PAH1 – Phosphatidic acid phosphohydrolase 1 in Saccharomyces cerevisiae

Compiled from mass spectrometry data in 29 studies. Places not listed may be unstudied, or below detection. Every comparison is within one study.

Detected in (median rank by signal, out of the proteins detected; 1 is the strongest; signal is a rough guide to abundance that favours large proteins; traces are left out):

* cultured cells  no. 2100 of 3800 (22 studies, middle half 1900 to 2700)

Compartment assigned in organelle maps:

* cytosol  yeast cells

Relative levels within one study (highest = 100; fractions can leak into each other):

* fractions of cultured cells: cytosol 100, 1,000 g pellet 10, 24,000 g pellet 9, 12,000 g pellet 8, down to 6,000 g pellet 5

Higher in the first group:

* tunicamycin (4 h) vs untreated — wild-type Saccharomyces cerevisiae cells grown in SCD medium — 1.7x (n=4)
* tunicamycin (4 h) vs untreated, in rpn4 deletion cells — wild-type Saccharomyces cerevisiae cells grown in SCD medium — 1.9x (n=4)
* nitrogen limitation (C/N 50) vs carbon limitation — Saccharomyces cerevisiae chemostat cultures at dilution rate 0.2 per hour — 1.4x (n=2)
* ethanol vs glucose as carbon source, wild type — Saccharomyces cerevisiae cells — 1.6x (n=4)

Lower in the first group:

* 2 h recovery vs YPE growth, wild type — Saccharomyces cerevisiae cells — 1.5x (n=3)
* pho81 deletion vs wild type, both under phosphate starvation — Saccharomyces cerevisiae W303-derived yeast cells — 1.9x (n=3)
* atg13 pho81 double deletion vs wild type, both under phosphate starvation — Saccharomyces cerevisiae W303-derived yeast cells — 1.9x (n=3)

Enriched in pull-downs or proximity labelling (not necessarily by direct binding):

* eGFP-Atg8 pull-down vs untagged control — anti-GFP pull-downs from rapamycin-treated Saccharomyces cerevisiae cells — 3.8x (n=4)

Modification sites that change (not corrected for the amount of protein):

* S168 phosphorylation (P32567): nitrogen starvation vs exponential growth, wild type — Saccharomyces cerevisiae wild-type cells grown in synthetic dextrose complete medium — 1.7x higher (n=6)
* S511 phosphorylation (P32567): 8 days of starvation vs exponential growth, both untreated — Saccharomyces cerevisiae cells grown in SD medium — quantified only in day 8 untreated (n=3)
* S511 phosphorylation (P32567): starvation vs exponential growth — Saccharomyces cerevisiae BY4741 cells — 1.6x higher (n=2)
* S617 phosphorylation (P32567): nitrogen starvation vs exponential growth, wild type — Saccharomyces cerevisiae wild-type cells grown in synthetic dextrose complete medium — 1.5x higher (n=6)
* S744 phosphorylation (P32567): starvation vs exponential growth — Saccharomyces cerevisiae BY4741 cells — 3.3x lower (n=2)
* S748 phosphorylation (P32567): starvation vs exponential growth — Saccharomyces cerevisiae BY4741 cells — 2.7x lower (n=2)
* S762 phosphorylation (P32567): nitrogen starvation vs exponential growth, wild type — Saccharomyces cerevisiae wild-type cells grown in synthetic dextrose complete medium — 1.8x lower (n=6)
* S773 phosphorylation (P32567): rapamycin for 1 h vs untreated, in npr1 deletion cells — Saccharomyces cerevisiae cells grown in synthetic dextrose complete medium — 1.6x lower (n=3)
* S774 phosphorylation (P32567): rapamycin for 1 h vs untreated, in npr1 deletion cells — Saccharomyces cerevisiae cells grown in synthetic dextrose complete medium — 1.5x higher (n=3)
* S779 phosphorylation (P32567): nitrogen starvation vs exponential growth, wild type — Saccharomyces cerevisiae wild-type cells grown in synthetic dextrose complete medium — 2.3x higher (n=6)
* S810 phosphorylation (P32567): PKA inhibitor vs untreated, in exponential growth — Saccharomyces cerevisiae cells grown in SD medium — 2.3x higher (n=3)
* S810 phosphorylation (P32567): starvation vs exponential growth — Saccharomyces cerevisiae BY4741 cells — 1.8x lower (n=2)
* S814 phosphorylation (P32567): 8 days of starvation vs exponential growth, both untreated — Saccharomyces cerevisiae cells grown in SD medium — 1.6x lower (n=3)
* S814 phosphorylation (P32567): heat shock vs exponential growth, both untreated — Saccharomyces cerevisiae cells grown in SD medium — 2.1x higher (n=3)
* S814 phosphorylation (P32567): starvation vs exponential growth — Saccharomyces cerevisiae BY4741 cells — 2.7x lower (n=2)
* S818 phosphorylation (P32567): heat shock vs exponential growth, both untreated — Saccharomyces cerevisiae cells grown in SD medium — quantified only in heat shock untreated (n=3)
* T164 phosphorylation (P32567): nitrogen starvation vs exponential growth, wild type — Saccharomyces cerevisiae wild-type cells grown in synthetic dextrose complete medium — 1.6x higher (n=6)